# IP11926p (Dmel\CG11893) in Drosophila melanogaster [Q9VBT2]

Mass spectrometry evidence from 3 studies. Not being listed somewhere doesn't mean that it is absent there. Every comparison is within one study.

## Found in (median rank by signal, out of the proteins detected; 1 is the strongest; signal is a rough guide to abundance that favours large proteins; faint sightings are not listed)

- head	rank 1100 of 3800 (1 study)
- prepupa	rank 1400 of 6900 (1 study)
- larva	rank 2300 of 5100 (2 studies, 1000 to 3600)

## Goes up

- POLγ exonuclease-deficient mtDNA mutator vs tamas wild-type control, in fat body of third instar Drosophila melanogaster larvae: 1.6-fold (n=4)
- POLγ exonuclease-deficient mtDNA mutator vs tamas wild-type control, in whole third instar Drosophila melanogaster larvae: 6.4-fold (n=4)
- Lsp2 knockdown vs control, in Drosophila melanogaster prepupae: 1.7-fold (n=6)

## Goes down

- heterozygous atg2 mutation vs mtDNA mutator alone, in whole third instar Drosophila melanogaster larvae: 3.4-fold (n=4)
- heterozygous dilp1 mutation vs mtDNA mutator alone, in whole third instar Drosophila melanogaster larvae: 2.6-fold (n=4)